Proteome of untreated human T47D breast cancer cells (rows 1–273 of 2461)

T47D is a human breast cancer line of luminal type that expresses estrogen and progesterone receptors. This is a whole-cell digest of unstimulated wild-type cells, kept as a control in a study of FGF signalling. The protein measurement used a small portion of the digest set aside before phosphopeptide enrichment.

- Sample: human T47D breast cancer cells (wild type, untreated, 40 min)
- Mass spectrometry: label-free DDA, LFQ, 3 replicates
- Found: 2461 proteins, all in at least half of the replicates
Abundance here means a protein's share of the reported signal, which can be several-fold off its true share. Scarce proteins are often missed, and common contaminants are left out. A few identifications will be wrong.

1. KRT8 Keratin, type II cytoskeletal 8 | 3.6%
2. ACTB Actin, cytoplasmic 1 | 2.8%
3. KRT19 Keratin, type I cytoskeletal 19 | 2.7%
4. H4C1 Histone H4 | 2%
5. TUBA1B Tubulin alpha-1B chain | 1.7%
6. H2AC20/H2AC18/H2AJ Histone H2A type 2-C | 1.6%
7. KRT18 Keratin, type I cytoskeletal 18 | 1.3%
8. TUBB Tubulin beta chain | 1.3%
9. EEF1A1/EEF1A1P5 Elongation factor 1-alpha 1 | 1.1%
10. ATP5F1B ATP synthase F(1) complex subunit beta, mitochondrial | 1.1%
11. AHNAK Neuroblast differentiation-associated protein AHNAK | 1%
12. PPIA Peptidyl-prolyl cis-trans isomerase A | 0.98%
13. HSP90AB1 Heat shock protein HSP 90-beta | 0.95%
14. MDH2 Malate dehydrogenase, mitochondrial | 0.93%
15. H2BC4/H2BC12/H2BC12L Histone H2B type 1-C/E/F/G/I | 0.9%
16. HSPA5 Endoplasmic reticulum chaperone BiP | 0.89%
17. PKM Pyruvate kinase PKM | 0.85%
18. AGR2 Anterior gradient protein 2 homolog | 0.74%
19. EEF2 Elongation factor 2 | 0.71%
20. ENO1 Alpha-enolase | 0.69%
21. HSPA8 Heat shock cognate 71 kDa protein | 0.68%
22. FASN Fatty acid synthase | 0.64%
23. HSP90AA1 Heat shock protein HSP 90-alpha | 0.64%
24. ANXA6 Annexin A6 | 0.63%
25. HSP90B1 Endoplasmin | 0.62%
26. HSPD1 60 kDa heat shock protein, mitochondrial | 0.62%
27. NPM1 Nucleophosmin | 0.59%
28. P4HB Protein disulfide-isomerase | 0.58%
29. CLTC Clathrin heavy chain 1 | 0.58%
30. LDHA L-lactate dehydrogenase A chain | 0.57%
31. HSPB1 Heat shock protein beta-1 | 0.57%
32. ANXA2/ANXA2P2 Annexin A2 | 0.51%
33. H3C1 Histone H3.1 | 0.48%
34. FLNB Filamin-B | 0.48%
35. ATP5F1A ATP synthase F(1) complex subunit alpha, mitochondrial | 0.45%
36. PGK1 Phosphoglycerate kinase 1 | 0.43%
37. NME2 Nucleoside diphosphate kinase B | 0.42%
38. PDIA3 Protein disulfide-isomerase A3 | 0.41%
39. PLEC Plectin | 0.4%
40. ALDOA Fructose-bisphosphate aldolase A | 0.38%
41. MYH9 Myosin-9 | 0.38%
42. SLC25A6 ADP/ATP translocase 3 | 0.37%
43. EEF1G Elongation factor 1-gamma | 0.36%
44. PGAM1 Phosphoglycerate mutase 1 | 0.36%
45. IDH2 Isocitrate dehydrogenase [NADP], mitochondrial | 0.35%
46. GANAB Neutral alpha-glucosidase AB | 0.34%
47. ANXA5 Annexin A5 | 0.34%
48. YWHAZ 14-3-3 protein zeta/delta | 0.33%
49. HSPA9 Stress-70 protein, mitochondrial | 0.33%
50. GAPDH Glyceraldehyde-3-phosphate dehydrogenase | 0.33%
51. FKBP4 Peptidyl-prolyl cis-trans isomerase FKBP4 | 0.33%
52. CTSD Cathepsin D | 0.32%
53. HNRNPA2B1 Heterogeneous nuclear ribonucleoproteins A2/B1 | 0.31%
54. PRDX1 Peroxiredoxin-1 | 0.31%
55. PRDX6 Peroxiredoxin-6 | 0.31%
56. LMNA Prelamin-A/C | 0.31%
57. EIF4A1 Eukaryotic initiation factor 4A-I | 0.29%
58. TAGLN2 Transgelin-2 | 0.29%
59. TFRC Transferrin receptor protein 1 | 0.29%
60. LRPPRC Leucine-rich PPR motif-containing protein, mitochondrial | 0.28%
61. GDI2 Rab GDP dissociation inhibitor beta | 0.28%
62. ACTC1/ACTG2/ACTA2/… Actin, alpha cardiac muscle 1 | 0.27%
63. PRKDC DNA-dependent protein kinase catalytic subunit | 0.27%
64. UBA1 Ubiquitin-like modifier-activating enzyme 1 | 0.27%
65. ARF1 ADP-ribosylation factor 1 | 0.27%
66. CFL1 Cofilin-1 | 0.26%
67. ACTN4 Alpha-actinin-4 | 0.26%
68. S100A6 Protein S100-A6 | 0.25%
69. RAN GTP-binding nuclear protein Ran | 0.25%
70. DYNC1H1 Cytoplasmic dynein 1 heavy chain 1 | 0.24%
71. NPEPPS Puromycin-sensitive aminopeptidase | 0.23%
72. CRABP2 Cellular retinoic acid-binding protein 2 | 0.23%
73. PFN1 Profilin-1 | 0.23%
74. FLNA Filamin-A | 0.23%
75. HNRNPU Heterogeneous nuclear ribonucleoprotein U | 0.22%
76. STIP1 Stress-induced-phosphoprotein 1 | 0.22%
77. HSPA1B/HSPA1A Heat shock 70 kDa protein 1B | 0.22%
78. CSE1L Exportin-2 | 0.22%
79. KPNB1 Importin subunit beta-1 | 0.22%
80. CALR Calreticulin | 0.21%
81. HNRNPA1/HNRNPA1L2/HNRNPA1L3 Heterogeneous nuclear ribonucleoprotein A1 | 0.21%
82. PPIB Peptidyl-prolyl cis-trans isomerase B | 0.21%
83. MIF Macrophage migration inhibitory factor | 0.2%
84. S100A11 Protein S100-A11 | 0.2%
85. GSTM3 Glutathione S-transferase Mu 3 | 0.2%
86. TUFM Elongation factor Tu, mitochondrial | 0.19%
87. EEF1A2 Elongation factor 1-alpha 2 | 0.19%
88. RPLP0 Large ribosomal subunit protein uL10 | 0.19%
89. AHCY Adenosylhomocysteinase | 0.19%
90. EZR Ezrin | 0.19%
91. RAB1B Ras-related protein Rab-1B | 0.19%
92. CANX Calnexin | 0.18%
93. SET/SETSIP Protein SET | 0.18%
94. H2AX/H2AC1 Histone H2AX | 0.18%
95. SLC25A3 Solute carrier family 25 member 3 | 0.18%
96. PTBP1 Polypyrimidine tract-binding protein 1 | 0.18%
97. IQGAP1 Ras GTPase-activating-like protein IQGAP1 | 0.18%
98. RPS27A Ubiquitin-ribosomal protein eS31 fusion protein | 0.18%
99. TXN Thioredoxin | 0.18%
100. TKT Transketolase | 0.17%
101. RPSA Small ribosomal subunit protein uS2 | 0.17%
102. XRCC5 X-ray repair cross-complementing protein 5 | 0.17%
103. TPM3 Tropomyosin alpha-3 chain | 0.17%
104. CCT2 T-complex protein 1 subunit beta | 0.17%
105. TPI1 Triosephosphate isomerase | 0.17%
106. HK1 Hexokinase-1 | 0.16%
107. TUBB4B Tubulin beta-4B chain | 0.16%
108. RPS4X Small ribosomal subunit protein eS4, X isoform | 0.16%
109. RPS16 Small ribosomal subunit protein uS9 | 0.16%
110. XRCC6 X-ray repair cross-complementing protein 6 | 0.16%
111. HYOU1 Hypoxia up-regulated protein 1 | 0.16%
112. RPS3 Small ribosomal subunit protein uS3 | 0.16%
113. CCT5 T-complex protein 1 subunit epsilon | 0.15%
114. CS Citrate synthase, mitochondrial | 0.15%
115. APRT Adenine phosphoribosyltransferase | 0.15%
116. NCL Nucleolin | 0.15%
117. H1-3 Histone H1.3 | 0.15%
118. COPA Coatomer subunit alpha | 0.15%
119. CALM3/CALM2/CALM1 Calmodulin-3 | 0.15%
120. DSP Desmoplakin | 0.15%
121. NAP1L1 Nucleosome assembly protein 1-like 1 | 0.14%
122. ATIC Bifunctional purine biosynthesis protein ATIC | 0.14%
123. RPN1 Dolichyl-diphosphooligosaccharide--protein glycosyltransferase subunit 1 | 0.14%
124. YWHAE 14-3-3 protein epsilon | 0.14%
125. RPS9 Small ribosomal subunit protein uS4 | 0.14%
126. MTHFD1 C-1-tetrahydrofolate synthase, cytoplasmic | 0.14%
127. ASS1 Argininosuccinate synthase | 0.14%
128. PHGDH D-3-phosphoglycerate dehydrogenase | 0.14%
129. GSN Gelsolin | 0.14%
130. DHX9 ATP-dependent RNA helicase A | 0.14%
131. RPL7 Large ribosomal subunit protein uL30 | 0.14%
132. CCT8 T-complex protein 1 subunit theta | 0.13%
133. ACLY ATP-citrate synthase | 0.13%
134. VDAC2 Non-selective voltage-gated ion channel VDAC2 | 0.13%
135. YWHAG 14-3-3 protein gamma | 0.13%
136. HADHA Trifunctional enzyme subunit alpha, mitochondrial | 0.13%
137. LGALS1 Galectin-1 | 0.13%
138. RACK1 Small ribosomal subunit protein RACK1 | 0.13%
139. CKMT1A Creatine kinase U-type, mitochondrial | 0.13%
140. AARS1 Alanine--tRNA ligase, cytoplasmic | 0.12%
141. GPI Glucose-6-phosphate isomerase | 0.12%
142. CCT4 T-complex protein 1 subunit delta | 0.12%
143. RPS10 Small ribosomal subunit protein eS10 | 0.12%
144. HNRNPM Heterogeneous nuclear ribonucleoprotein M | 0.12%
145. HNRNPC Heterogeneous nuclear ribonucleoproteins C1/C2 | 0.12%
146. RPS2 Small ribosomal subunit protein uS5 | 0.12%
147. RPL3 Large ribosomal subunit protein uL3 | 0.12%
148. CCT6A T-complex protein 1 subunit zeta | 0.12%
149. DDB1 DNA damage-binding protein 1 | 0.12%
150. H3C15 Histone H3.2 | 0.12%
151. RPL4 Large ribosomal subunit protein uL4 | 0.12%
152. YWHAB 14-3-3 protein beta/alpha | 0.12%
153. DPY30 Protein dpy-30 homolog | 0.12%
154. PABPC1/PABPC3 Polyadenylate-binding protein 1 | 0.12%
155. CAND1 Cullin-associated NEDD8-dissociated protein 1 | 0.11%
156. VCP Transitional endoplasmic reticulum ATPase | 0.11%
157. RPS7 Small ribosomal subunit protein eS7 | 0.11%
158. GCN1 Stalled ribosome sensor GCN1 | 0.11%
159. GOT1 Aspartate aminotransferase, cytoplasmic | 0.11%
160. SERPINH1 Serpin H1 | 0.11%
161. CCT7 T-complex protein 1 subunit eta | 0.11%
162. ESYT1 Extended synaptotagmin-1 | 0.11%
163. RPS13 Small ribosomal subunit protein uS15 | 0.11%
164. SHMT2 Serine hydroxymethyltransferase, mitochondrial | 0.11%
165. MYL6 Myosin light polypeptide 6 | 0.11%
166. HSD17B10 3-hydroxyacyl-CoA dehydrogenase type-2 | 0.11%
167. HNRNPK Heterogeneous nuclear ribonucleoprotein K | 0.11%
168. PRDX2 Peroxiredoxin-2 | 0.1%
169. EPRS1 Bifunctional glutamate/proline--tRNA ligase | 0.1%
170. GARS1 Glycine--tRNA ligase | 0.1%
171. EEF1D Elongation factor 1-delta | 0.1%
172. PEBP1 Phosphatidylethanolamine-binding protein 1 | 0.099%
173. PRDX5 Peroxiredoxin-5, mitochondrial | 0.099%
174. RPS19 Small ribosomal subunit protein eS19 | 0.099%
175. GOT2 Aspartate aminotransferase, mitochondrial | 0.098%
176. KRT7 Keratin, type II cytoskeletal 7 | 0.098%
177. HSPE1 10 kDa heat shock protein, mitochondrial | 0.097%
178. VDAC1 Non-selective voltage-gated ion channel VDAC1 | 0.097%
179. MACROH2A1 Core histone macro-H2A.1 | 0.097%
180. ETFA Electron transfer flavoprotein subunit alpha, mitochondrial | 0.096%
181. PARP1 Poly [ADP-ribose] polymerase 1 | 0.094%
182. CCT3 T-complex protein 1 subunit gamma | 0.094%
183. EIF4G1 Eukaryotic translation initiation factor 4 gamma 1 | 0.094%
184. EPHX1 Epoxide hydrolase 1 | 0.093%
185. CLIC1 Chloride intracellular channel protein 1 | 0.093%
186. RPLP1 Large ribosomal subunit protein P1 | 0.093%
187. CTNNA1 Catenin alpha-1 | 0.092%
188. PPP2R1A Serine/threonine-protein phosphatase 2A 65 kDa regulatory subunit A alpha isoform | 0.092%
189. RARS1 Arginine--tRNA ligase, cytoplasmic | 0.09%
190. COPB1 Coatomer subunit beta | 0.089%
191. COPG1 Coatomer subunit gamma-1 | 0.089%
192. RPS24 Small ribosomal subunit protein eS24 | 0.088%
193. HSPA4 Heat shock 70 kDa protein 4 | 0.087%
194. HNRNPF Heterogeneous nuclear ribonucleoprotein F | 0.087%
195. ACADVL Very long-chain specific acyl-CoA dehydrogenase, mitochondrial | 0.087%
196. TCP1 T-complex protein 1 subunit alpha | 0.087%
197. VCL Vinculin | 0.087%
198. RPL13A Large ribosomal subunit protein uL13 | 0.086%
199. H1-5 Histone H1.5 | 0.086%
200. PA2G4 Proliferation-associated protein 2G4 | 0.085%
201. RPS3A Small ribosomal subunit protein eS1 | 0.085%
202. PCBP2 Poly(rC)-binding protein 2 | 0.085%
203. HNRNPA3 Heterogeneous nuclear ribonucleoprotein A3 | 0.085%
204. NONO Non-POU domain-containing octamer-binding protein | 0.084%
205. JUP Junction plakoglobin | 0.084%
206. EHD1 EH domain-containing protein 1 | 0.083%
207. PSMD2 26S proteasome non-ATPase regulatory subunit 2 | 0.083%
208. ACAT1 Acetyl-CoA acetyltransferase, mitochondrial | 0.083%
209. SLC25A1 Tricarboxylate transport protein, mitochondrial | 0.083%
210. RPL6 Large ribosomal subunit protein eL6 | 0.083%
211. NHERF1 Na(+)/H(+) exchange regulatory cofactor NHE-RF1 | 0.082%
212. SYNCRIP Heterogeneous nuclear ribonucleoprotein Q | 0.082%
213. EIF5A/EIF5AL1 Eukaryotic translation initiation factor 5A-1 | 0.082%
214. MYOF Myoferlin | 0.082%
215. HADH Hydroxyacyl-coenzyme A dehydrogenase, mitochondrial | 0.081%
216. DSTN Destrin | 0.081%
217. DDX39A ATP-dependent RNA helicase DDX39A | 0.081%
218. RPL7A Large ribosomal subunit protein eL8 | 0.081%
219. PRKCSH Glucosidase 2 subunit beta | 0.079%
220. ACTN1 Alpha-actinin-1 | 0.079%
221. COPB2 Coatomer subunit beta' | 0.079%
222. TP53I3 Quinone oxidoreductase PIG3 | 0.078%
223. ARHGAP1 Rho GTPase-activating protein 1 | 0.078%
224. TRAP1 Heat shock protein 75 kDa, mitochondrial | 0.077%
225. GLO1 Lactoylglutathione lyase | 0.076%
226. ATP5F1C ATP synthase F(1) complex subunit gamma, mitochondrial | 0.076%
227. RPL5 Large ribosomal subunit protein uL18 | 0.076%
228. PGD 6-phosphogluconate dehydrogenase, decarboxylating | 0.075%
229. RPS15A Small ribosomal subunit protein uS8 | 0.075%
230. LARS1 Leucine--tRNA ligase, cytoplasmic | 0.074%
231. RPL15 Large ribosomal subunit protein eL15 | 0.074%
232. LRRC59 Leucine-rich repeat-containing protein 59 | 0.074%
233. RPLP2 Large ribosomal subunit protein P2 | 0.074%
234. GART Trifunctional purine biosynthetic protein adenosine-3 | 0.073%
235. RPN2 Dolichyl-diphosphooligosaccharide--protein glycosyltransferase subunit 2 | 0.073%
236. PDIA4 Protein disulfide-isomerase A4 | 0.073%
237. RAB11B Ras-related protein Rab-11B | 0.072%
238. RPL13 Large ribosomal subunit protein eL13 | 0.072%
239. RPS23 Small ribosomal subunit protein uS12 | 0.072%
240. TMED10 Transmembrane emp24 domain-containing protein 10 | 0.072%
241. AP1B1 AP-1 complex subunit beta-1 | 0.072%
242. PDCD6IP Programmed cell death 6-interacting protein | 0.071%
243. ATP5PO ATP synthase peripheral stalk subunit OSCP, mitochondrial | 0.071%
244. XPO1 Exportin-1 | 0.07%
245. SLC3A2 Amino acid transporter heavy chain SLC3A2 | 0.07%
246. PSME1 Proteasome activator complex subunit 1 | 0.069%
247. GLUD1/GLUD2 Glutamate dehydrogenase 1, mitochondrial | 0.069%
248. G3BP1 Ras GTPase-activating protein-binding protein 1 | 0.069%
249. LMNB1 Lamin-B1 | 0.069%
250. SNRPD3 Small nuclear ribonucleoprotein Sm D3 | 0.069%
251. SFPQ Splicing factor, proline- and glutamine-rich | 0.069%
252. RAB5C Ras-related protein Rab-5C | 0.068%
253. RPS12 Small ribosomal subunit protein eS12 | 0.068%
254. MATR3 Matrin-3 | 0.067%
255. RBBP7 Histone-binding protein RBBP7 | 0.067%
256. SPTAN1 Spectrin alpha chain, non-erythrocytic 1 | 0.067%
257. PCNA Proliferating cell nuclear antigen | 0.067%
258. MAPRE1 Microtubule-associated protein RP/EB family member 1 | 0.067%
259. H3-3A/H3-5 Histone H3.3 | 0.067%
260. BANF1 Barrier-to-autointegration factor | 0.066%
261. DLST Dihydrolipoyllysine-residue succinyltransferase component of 2-oxoglutarate dehydrogenase complex, mitochondrial | 0.066%
262. DDX3X ATP-dependent RNA helicase DDX3X | 0.066%
263. ATP5PB ATP synthase peripheral stalk subunit b, mitochondrial | 0.066%
264. FH Fumarate hydratase, mitochondrial | 0.066%
265. EIF3A Eukaryotic translation initiation factor 3 subunit A | 0.065%
266. PAK2 Serine/threonine-protein kinase PAK 2 | 0.065%
267. CNDP2 Cytosolic non-specific dipeptidase | 0.065%
268. PSMD11 26S proteasome non-ATPase regulatory subunit 11 | 0.065%
269. HSP90AB2P Putative heat shock protein HSP 90-beta 2 | 0.064%
270. PARK7 Parkinson disease protein 7 | 0.063%
271. HNRNPDL Heterogeneous nuclear ribonucleoprotein D-like | 0.063%
272. WARS1 Tryptophan--tRNA ligase, cytoplasmic | 0.063%
273. SEC31A Protein transport protein Sec31A | 0.063%

Keratins 8, 19 and 18, the simple-epithelial keratins typical of luminal cells, sit among the most abundant proteins alongside actin, tubulin and histones. AGR2, a secretory-pathway protein characteristic of luminal breast cancer, and the lipogenic enzyme FASN are also prominent.